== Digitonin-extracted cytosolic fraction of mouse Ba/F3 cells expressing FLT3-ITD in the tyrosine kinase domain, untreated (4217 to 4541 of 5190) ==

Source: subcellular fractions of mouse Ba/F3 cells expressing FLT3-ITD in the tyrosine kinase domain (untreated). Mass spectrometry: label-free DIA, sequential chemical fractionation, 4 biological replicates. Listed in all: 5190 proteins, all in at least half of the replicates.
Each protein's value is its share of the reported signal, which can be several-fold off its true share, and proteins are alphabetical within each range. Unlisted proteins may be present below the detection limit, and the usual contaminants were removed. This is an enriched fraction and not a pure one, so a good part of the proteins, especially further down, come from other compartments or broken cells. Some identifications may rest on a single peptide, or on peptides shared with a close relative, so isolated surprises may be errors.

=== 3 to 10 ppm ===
0610009B22Rik; 1810022K09Rik; ATP-binding cassette sub-family A member 2 (Abca2) [P41234]; Bile salt export pump (Abcb11) [Q9QY30]; Multidrug resistance-associated protein 1 (Abcc1) [O35379]; Alpha/beta hydrolase domain-containing protein 17B (Abhd17b) [Q7M759]; Acetyl-CoA carboxylase 2 (Acacb) [E9Q4Z2]; Acyl-CoA dehydrogenase family member 10 (Acad10) [Q8K370]; Adrenocortical dysplasia protein (Acd) [Q5EE38]; Long-chain-fatty-acid--CoA ligase 5 (Acsl5) [Q8JZR0]; ADP-dependent glucokinase (Adpgk) [Q8VDL4]; Arf-GAP with GTPase, ANK repeat and PH domain-containing protein 3 (Agap3) [Q8VHH5]; Acylglycerol kinase, mitochondrial (Agk) [Q9ESW4]; A-kinase anchor protein 1, mitochondrial (Akap1) [O08715]; Aldose reductase-related protein 2 (Akr1b8) [P45377]; Activating molecule in BECN1-regulated autophagy protein 1 (Ambra1) [A2AH22]; Protein angel homolog 2 (Angel2) [Q8K1C0]; Ankyrin repeat domain-containing protein 27 (Ankrd27) [Q3UMR0]; Ankyrin repeat domain-containing protein 49 (Ankrd49) [Q8VE42]; AP-1 complex subunit sigma-3 (Ap1s3) [Q7TN05]; AP-5 complex subunit beta-1 (Ap5b1) [Q3TAP4]; AP-5 complex subunit mu-1 (Ap5m1) [Q8BJ63]; ADP-ribosylation factor 2 (Arf2) [Q8BSL7]; Rho GTPase-activating protein 18 (Arhgap18) [Q8K0Q5]; ARL14 effector protein (Arl14ep) [Q8BIX3]; ADP-ribosylation factor-like protein 2-binding protein (Arl2bp) [Q9D385]; Polycomb group protein ASXL1 (Asxl1) [P59598]; Autophagy-related protein 16-1 (Atg16l1) [Q8C0J2].
Autophagy-related protein 2 homolog A (Atg2a) [Q6P4T0]; Ubiquitin carboxyl-terminal hydrolase BAP1 (Bap1) [Q99PU7]; BC052040; Breast cancer anti-estrogen resistance protein 1 (Bcar1) [Q61140]; BCAS3 microtubule associated cell migration factor (Bcas3) [Q8CCN5]; Bcl-2-like protein 13 (Bcl2l13) [P59017]; Beclin-1 (Becn1) [O88597]; Baculoviral IAP repeat-containing protein 2 (Birc2) [Q62210]; BCL2/adenovirus E1B 19 kDa protein-interacting protein 3-like (Bnip3l) [Q9Z2F7]; BLOC-1-related complex subunit 6 (Borcs6) [Q9D6W8]; Splicing factor Cactin (Cactin) [Q9CS00]; Calpain-15 (Capn15) [Q9JLG8]; Caspase recruitment domain-containing protein 11 (Card11) [Q8CIS0]; Coiled-coil domain-containing protein 92 (Ccdc92) [Q8VDN4]; G1/S-specific cyclin-D3 (Ccnd3) [P30282]; Cell division cycle-associated protein 2 (Cdca2) [Q14B71]; Cyclin-dependent kinase 13 (Cdk13) [Q69ZA1]; Cell adhesion molecule CEACAM1 (Ceacam1) [P31809]; CCAAT/enhancer-binding protein zeta (Cebpz) [P53569]; Cell surface hyaluronidase (Cemip2) [Q5FWI3]; Centromere protein K (Cenpk) [Q9ESN5]; Centrosomal protein of 170 kDa protein B (Cep170b) [Q80U49]; Centrosomal protein of 76 kDa (Cep76) [Q0VEJ0]; Centrosomal protein of 97 kDa (Cep97) [Q9CZ62]; Charged multivesicular body protein 1B1 (Chmp1b1) [Q99LU0]; Cold-inducible RNA-binding protein (Cirbp) [P60824]; Cbp/p300-interacting transactivator 2 (Cited2) [O35740]; CLK4-associating serine/arginine rich protein (Clasrp) [Q8CFC7].
Protein CLEC16A (Clec16a) [Q80U30]; CCR4-NOT transcription complex subunit 6 (Cnot6) [Q8K3P5]; Centriolin (Cntrl) [A2AL36]; Col6a3; COMM domain-containing protein 1 (Commd1) [Q8K4M5]; Cartilage oligomeric matrix protein (Comp) [Q9R0G6]; CREB-regulated transcription coactivator 3 (Crtc3) [Q91X84]; Cysteine sulfinic acid decarboxylase (Csad) [Q9DBE0]; Catenin alpha-2 (Ctnna2) [Q61301]; Pre-mRNA-splicing factor CWC22 homolog (Cwc22) [Q8C5N3]; NADH-cytochrome b5 reductase 3 (Cyb5r3) [Q9DCN2]; Cytohesin-4 (Cyth4) [Q80YW0]; Cytohesin-interacting protein (Cytip) [Q91VY6]; Leydig cell tumor 10 kDa protein homolog (D8Ertd738e) [Q8R1F0]; Diacylglycerol lipase-beta (Daglb) [Q91WC9]; DDB1- and CUL4-associated factor 10 (Dcaf10) [A2AKB9]; DDB1- and CUL4-associated factor 11 (Dcaf11) [Q91VU6]; DDB1- and CUL4-associated factor 15 (Dcaf15) [Q6PFH3]; DCN1-like protein 2 (Dcun1d2) [Q8BZJ7]; Putative pre-mRNA-splicing factor ATP-dependent RNA helicase DHX32 (Dhx32) [Q8BZS9]; Diablo IAP-binding mitochondrial protein (Diablo) [Q9JIQ3]; DnaJ homolog subfamily C member 12 (Dnajc12) [Q9R022]; tRNA-dihydrouridine(20) synthase [NAD(P)+]-like (Dus2) [Q9D7B1]; Segment polarity protein dishevelled homolog DVL-1 (Dvl1) [P51141]; Decapping and exoribonuclease protein (Dxo) [O70348]; Dynein light chain 1, cytoplasmic (Dynll1) [P63168]; Epidermal growth factor-like protein 7 (Egfl7) [Q9QXT5]; Histone acetyltransferase p300 (Ep300) [B2RWS6].
N-acetyltransferase ESCO2 (Esco2) [Q8CIB9]; Protein EURL homolog (Eurl) [Q9D7G4]; Acyl-CoA 6-desaturase (Fads2) [Q9Z0R9]; Protein FAM133B (Fam133b) [Q9CVI2]; Myelin-associated neurite-outgrowth inhibitor (Fam168b) [Q80XQ8]; Protein FAM222B (Fam222b) [Q6P539]; Protein FAM76A (Fam76a) [Q922G2]; Fam92a; F-box DNA helicase 1 (Fbh1) [Q8K2I9]; F-box/SPRY domain-containing protein 1 (Fbxo45) [Q8K3B1]; Fbxw17; F-BAR and double SH3 domains protein 1 (Fchsd1) [Q6PFY1]; Fasciculation and elongation protein zeta-2 (Fez2) [Q6TYB5]; Polyphosphoinositide phosphatase (Fig4) [Q91WF7]; Folliculin (Flcn) [Q8QZS3]; Fibronectin (Fn1) [P11276]; Fucose-1-phosphate guanylyltransferase (Fpgt) [G5E8F4]; FYVE and coiled-coil domain-containing protein 1 (Fyco1) [Q8VDC1]; Endothelial transcription factor GATA-2 (Gata2) [O09100]; Glutamine amidotransferase-like class 1 domain-containing protein 1 (Gatd1) [Q8BFQ8]; Gem-associated protein 8 (Gemin8) [Q8BHE1]; Gm5416; Geminin (Gmnn) [O88513]; Dihydroxyacetone phosphate acyltransferase (Gnpat) [P98192]; G protein pathway suppressor 2 (Gps2) [Q921N8]; Glutathione S-transferase C-terminal domain-containing protein (Gstcd) [Q5RL51]; Glutathione S-transferase Mu 1 (Gstm1) [P10649]; H2-D1.
Class II histocompatibility antigen, M alpha chain (H2-DMa) [P28078]; 2-hydroxyacyl-CoA lyase 1 (Hacl1) [Q9QXE0]; Host cell factor 2 (Hcfc2) [Q9D968]; 3'-5' exoribonuclease HELZ2 (Helz2) [E9QAM5]; Hematopoietically-expressed homeobox protein Hhex (Hhex) [P43120]; Homer protein homolog 3 (Homer3) [Q99JP6]; Hspb11; Isocitrate dehydrogenase [NAD] subunit gamma 1, mitochondrial (Idh3g) [P70404]; Intraflagellar transport protein 20 homolog (Ift20) [Q61025]; Inhibitor of growth protein 3 (Ing3) [Q8VEK6]; Phosphatidylinositol 3,4,5-trisphosphate 5-phosphatase 2 (Inppl1) [Q6P549]; Integrator complex subunit 10 (Ints10) [Q8K2A7]; Inositol polyphosphate multikinase (Ipmk) [Q7TT16]; IQ calmodulin-binding motif-containing protein 1 (Iqcb1) [Q8BP00]; Iron-responsive element-binding protein 2 (Ireb2) [Q811J3]; Integrin alpha-5 (Itga5) [P11688]; Integrin alpha-V (Itgav) [P43406]; Integrin beta-1-binding protein 1 (Itgb1bp1) [O35671]; Tyrosine-protein kinase JAK2 (Jak2) [Q62120]; Histone acetyltransferase KAT7 (Kat7) [Q5SVQ0]; Katanin p60 ATPase-containing subunit A1 (Katna1) [Q9WV86]; BTB/POZ domain-containing protein KCTD20 (Kctd20) [Q8CDD8]; Lysine-specific demethylase 2A (Kdm2a) [P59997]; Lysine-specific demethylase 2B (Kdm2b) [Q6P1G2]; Kinesin-like protein KIF14 (Kif14) [L0N7N1]; Kinesin-like protein KIF1B (Kif1b) [Q60575]; Kelch domain-containing protein 10 (Klhdc10) [Q6PAR0]; Kelch-like protein 25 (Klhl25) [Q8R2P1].
Histone-lysine N-methyltransferase 2D (Kmt2d) [Q6PDK2]; Purine nucleoside phosphorylase LACC1 (Lacc1) [Q8BZT9]; Galectin-3 (Lgals3) [P16110]; Leucine-rich melanocyte differentiation-associated protein (Lrmda) [Q9D9B4]; Leucine-rich repeat protein 1 (Lrr1) [D3YY91]; Macf1; MAD2L1-binding protein (Mad2l1bp) [Q9DCX1]; MAP kinase-activating death domain protein (Madd) [Q80U28]; Melanoma-associated antigen D1 (Maged1) [Q9QYH6]; Maged2; Membrane-associated guanylate kinase, WW and PDZ domain-containing protein 3 (Magi3) [Q9EQJ9]; Mucosa-associated lymphoid tissue lymphoma translocation protein 1 homolog (Malt1) [Q2TBA3]; Dual specificity mitogen-activated protein kinase kinase 5 (Map2k5) [Q9WVS7]; Mitogen-activated protein kinase kinase kinase 1 (Map3k1) [P53349]; Target of rapamycin complex 2 subunit MAPKAP1 (Mapkap1) [Q8BKH7]; Myc-associated zinc finger protein (Maz) [P56671]; Guanine nucleotide exchange factor DBS (Mcf2l) [Q64096]; Mediator of RNA polymerase II transcription subunit 17 (Med17) [Q8VCD5]; rRNA N(6)-adenosine-methyltransferase METTL5 (Mettl5) [Q8K1A0]; E3 ubiquitin-protein ligase MIB1 (Mib1) [Q80SY4]; Mesoderm induction early response protein 3 (Mier3) [Q3UHF3]; Protein Mis18-alpha (Mis18a) [Q9CZJ6]; MIT domain-containing protein 1 (Mitd1) [Q8VDV8]; Target of rapamycin complex subunit LST8 (Mlst8) [Q9DCJ1]; MOB kinase activator 3A (Mob3a) [Q8BSU7]; MORC family CW-type zinc finger protein 3 (Morc3) [F7BJB9]; Motile sperm domain-containing protein 2 (Mospd2) [Q9CWP6]; Large ribosomal subunit protein bL28m (Mrpl28) [Q9D1B9].
Large ribosomal subunit protein mL38 (Mrpl38) [Q8K2M0]; Metallothionein-2 (Mt2) [P02798]; Methenyltetrahydrofolate synthase domain-containing protein (Mthfsd) [Q3URQ7]; Unconventional myosin-VIIa (Myo7a) [P97479]; Glutamine-dependent NAD(+) synthetase (Nadsyn1) [Q711T7]; Neuroepithelial cell-transforming gene 1 protein (Net1) [Q9Z206]; Ninein (Nin) [Q61043]; Polynucleotide 5'-hydroxyl-kinase NOL9 (Nol9) [Q3TZX8]; Protein NPAT (Npat) [Q8BMA5]; NACHT domain- and WD repeat-containing protein 1 (Nwd1) [A6H603]; Protein BCAP (Odf2l) [Q9D478]; 2-oxoglutarate and iron-dependent oxygenase domain-containing protein 2 (Ogfod2) [Q9CQ04]; Oxysterol-binding protein-related protein 2 (Osbpl2) [Q8BX94]; Osbpl7; OTU domain-containing protein 5 (Otud5) [Q3U2S4]; Serine/threonine-protein kinase PAK 4 (Pak4) [Q8BTW9]; Pantothenate kinase 3 (Pank3) [Q8R2W9]; Protein mono-ADP-ribosyltransferase PARP10 (Parp10) [Q8CIE4]; Protein-L-isoaspartate O-methyltransferase domain-containing protein 1 (Pcmtd1) [P59913]; Myomegalin (Pde4dip) [Q80YT7]; Period circadian protein homolog 1 (Per1) [O35973]; PHD finger protein 10 (Phf10) [Q9D8M7]; Histone lysine demethylase PHF8 (Phf8) [Q80TJ7]; Pleckstrin homology-like domain family B member 1 (Phldb1) [Q6PDH0]; E3 ubiquitin-protein ligase Praja-1 (Pja1) [O55176]; E3 ubiquitin-protein ligase Praja-2 (Pja2) [Q80U04]; Inactive phospholipase C-like protein 2 (Plcl2) [Q8K394]; DNA-directed DNA/RNA polymerase mu (Polm) [Q9JIW4].
DNA-directed RNA polymerase III subunit RPC5 (Polr3e) [Q9CZT4]; Ribonuclease P/MRP protein subunit POP5 (Pop5) [Q9DB28]; PRELI domain-containing protein 1, mitochondrial (Prelid1) [Q8R107]; Pre-mRNA-splicing factor 38A (Prpf38a) [Q4FK66]; Prr14l; Prostaglandin E synthase 2 (Ptges2) [Q8BWM0]; Protein tyrosine phosphatase type IVA 2 (Ptp4a2) [O70274]; Pyridine nucleotide-disulfide oxidoreductase domain-containing protein 1 (Pyroxd1) [Q3TMV7]; Sulfhydryl oxidase 1 (Qsox1) [Q8BND5]; R3H domain-containing protein 2 (R3hdm2) [Q80TM6]; Rab11 family-interacting protein 1 (Rab11fip1) [Q9D620]; RNA guanine-N7 methyltransferase activating subunit (Ramac) [Q9CQY2]; Ran-binding protein 6 (Ranbp6) [Q8BIV3]; Ras-related protein Rap-2a (Rap2a) [Q80ZJ1]; Ras-related protein Rap-2b (Rap2b) [P61226]; Rapgef1; Ras GTPase-activating protein 2 (Rasa2) [P58069]; RB1-inducible coiled-coil protein 1 (Rb1cc1) [Q9ESK9]; Rabenosyn-5 (Rbsn) [Q80Y56]; Roquin-1 (Rc3h1) [Q4VGL6]; RCC1 domain-containing protein 1 (Rccd1) [Q8BTU7]; RING finger and CHY zinc finger domain-containing protein 1 (Rchy1) [Q9CR50]; DNA-binding protein REPIN1 (Repin1) [Q5U4E2]; RAB6A-GEF complex partner protein 2 (Rgp1) [Q8BHT7]; Regulator of G-protein signaling 3 (Rgs3) [Q9DC04]; Ammonium transporter Rh type A (Rhag) [Q9QUT0]; RecQ-mediated genome instability protein 2 (Rmi2) [Q3UPE3]; E3 ubiquitin-protein ligase RNF10 (Rnf10) [Q3UIW5].
E3 ubiquitin-protein ligase RNF168 (Rnf168) [Q80XJ2]; E3 ubiquitin-protein ligase RNF4 (Rnf4) [Q9QZS2]; Protein XRP2 (Rp2) [Q9EPK2]; Ribosome production factor 1 (Rpf1) [Q7TND5]; X-linked retinitis pigmentosa GTPase regulator (Rpgr) [Q9R0X5]; RNA pseudouridylate synthase domain-containing protein 1 (Rpusd1) [Q8VCZ8]; Ras-related GTP-binding protein C (Rragc) [Q99K70]; RING1 and YY1-binding protein (Rybp) [Q8CCI5]; Protein Smaug homolog 2 (Samd4b) [Q80XS6]; Protein-associating with the carboxyl-terminal domain of ezrin (Scyl3) [Q9DBQ7]; Protein adenylyltransferase SelO, mitochondrial (Selenoo) [Q9DBC0]; Sestrin-1 (Sesn1) [P58006]; SH3 domain-binding protein 5-like (Sh3bp5l) [Q99LH9]; SH3KBP1-binding protein 1 (Shkbp1) [Q6P7W2]; Single Ig IL-1-related receptor (Sigirr) [Q9JLZ8]; Paired amphipathic helix protein Sin3a (Sin3a) [Q60520]; NAD-dependent protein deacylase sirtuin-6 (Sirt6) [P59941]; Apoptosis regulatory protein Siva (Siva1) [O54926]; Sodium-coupled neutral amino acid symporter 2 (Slc38a2) [Q8CFE6]; Sodium bicarbonate cotransporter 3 (Slc4a7) [Q8BTY2]; Slc9a3r2; Schlafen family member 5 (Slfn5) [Q8CBA2]; SWI/SNF-related matrix-associated actin-dependent regulator of chromatin subfamily A member 2 (Smarca2) [Q6DIC0]; SWI/SNF-related matrix-associated actin-dependent regulator of chromatin subfamily A member 4 (Smarca4) [Q3TKT4]; Structural maintenance of chromosomes protein 6 (Smc6) [Q924W5]; Nonsense-mediated mRNA decay factor SMG5 (Smg5) [Q6ZPY2]; Nonsense-mediated mRNA decay factor SMG7 (Smg7) [Q5RJH6]; Sorting nexin-33 (Snx33) [Q4VAA7].
Nuclear autoantigen Sp-100 (Sp100) [O35892]; Transcription factor Sp3 (Sp3) [O70494]; Protein Spindly (Spdl1) [Q923A2]; Sphingosine-1-phosphate transporter SPNS2 (Spns2) [Q91VM4]; SPRY domain-containing protein 7 (Spryd7) [Q3TFQ1]; S1 RNA-binding domain-containing protein 1 (Srbd1) [Q497V5]; Signal recognition particle subunit SRP54 (Srp54) [P14576]; Single-stranded DNA-binding protein, mitochondrial (Ssbp1) [Q9CYR0]; Serine/threonine-protein kinase 3 (Stk3) [Q9JI10]; CST complex subunit STN1 (Stn1) [Q8K2X3]; Formylglycine-generating enzyme (Sumf1) [Q8R0F3]; Surfeit locus protein 6 (Surf6) [P70279]; Synaptotagmin-like protein 1 (Sytl1) [Q99N80]; TGF-beta-activated kinase 1 and MAP3K7-binding protein 2 (Tab2) [Q99K90]; TBC1 domain family member 24 (Tbc1d24) [Q3UUG6]; Transcription elongation factor A N-terminal and central domain-containing protein 2 (Tceanc2) [Q8R2M0]; Tectonin beta-propeller repeat-containing protein 1 (Tecpr1) [Q80VP0]; Telomerase protein component 1 (Tep1) [P97499]; Telomeric repeat-binding factor 2 (Terf2) [O35144]; Protein THEM6 (Them6) [Q80ZW2]; U6 snRNA (guanine-N(2))-methyltransferase THUMPD2 (Thumpd2) [Q9CZB3]; TERF1-interacting nuclear factor 2 (Tinf2) [Q9QXG9]; TIMELESS-interacting protein (Tipin) [Q91WA1]; Tight junction-associated protein 1 (Tjap1) [Q9DCD5]; Transmembrane protein 106B (Tmem106b) [Q80X71]; Transmembrane protein 59 (Tmem59) [Q9QY73]; Trinucleotide repeat-containing gene 6A protein (Tnrc6a) [Q3UHK8]; Trinucleotide repeat-containing gene 6B protein (Tnrc6b) [Q8BKI2].
Tonsoku-like protein (Tonsl) [Q6NZL6]; Torsin-1B (Tor1b) [Q9ER41]; Taperin (Tprn) [A2AI08]; Trafficking protein particle complex subunit 13 (Trappc13) [Q3TIR1]; Trafficking protein particle complex subunit 9 (Trappc9) [Q3U0M1]; tRNA (cytosine(38)-C(5))-methyltransferase (Trdmt1) [O55055]; E3 ubiquitin-protein ligase TRIM21 (Trim21) [Q62191]; E3 ubiquitin-protein ligase TRIM32 (Trim32) [Q8CH72]; tRNA methyltransferase 10 homolog A (Trmt10a) [Q8C1Z8]; Probable tRNA (uracil-O(2)-)-methyltransferase (Trmt44) [Q9D2Q2]; Trp53rka; TSC22 domain family protein 1 (Tsc22d1) [P62500]; tRNA-splicing endonuclease subunit Sen2 (Tsen2) [Q6P7W5]; 18S rRNA aminocarboxypropyltransferase (Tsr3) [Q5HZH2]; Transcription termination factor 2 (Ttf2) [Q5NC05]; Gamma-tubulin complex component 6 (Tubgcp6) [G5E8P0]; S-adenosyl-L-methionine-dependent tRNA 4-demethylwyosine synthase TYW1 (Tyw1) [Q8BJM7]; Ubiquitin-conjugating enzyme E2 D1 (Ube2d1) [P61080]; Ubiquitin-protein ligase E3B (Ube3b) [Q9ES34]; Upstream-binding protein 1 (Ubp1) [Q811S7]; UBX domain-containing protein 2B (Ubxn2b) [Q0KL01]; Uhrf1bp1; Transcription cofactor vestigial-like protein 4 (Vgll4) [Q80V24]; Syndetin (Vps50) [Q8CI71]; Vesicle transport through interaction with t-SNAREs homolog 1B (Vti1b) [O88384]; WD repeat and coiled-coil-containing protein (Wdcp) [Q6NV72]; WD repeat-containing protein 41 (Wdr41) [Q3UDP0]; GATOR2 complex protein WDR59 (Wdr59) [Q8C0M0].
WD repeat-containing protein 62 (Wdr62) [Q3U3T8]; WD repeat-containing protein 89 (Wdr89) [Q9D0R9]; Xanthine dehydrogenase/oxidase (Xdh) [Q00519]; DNA repair protein XRCC4 (Xrcc4) [Q924T3]; YEATS domain-containing protein 2 (Yeats2) [Q3TUF7]; Threonylcarbamoyl-AMP synthase (Yrdc) [Q3U5F4]; Zinc finger BED domain-containing protein 3 (Zbed3) [Q9D0L1]; Zc3h7b; Zfp825; Zfp871; Zfp930; Zinc finger CCCH-type with G patch domain-containing protein (Zgpat) [Q8VDM1]; Zinc fingers and homeoboxes protein 2 (Zhx2) [Q8C0C0]; Zmym1; Zinc finger protein 511 (Znf511) [Q6P0X2]; Zinc finger protein 629 (Znf629) [Q6A085]; Zinc finger SWIM domain-containing protein 8 (Zswim8) [Q3UHH1].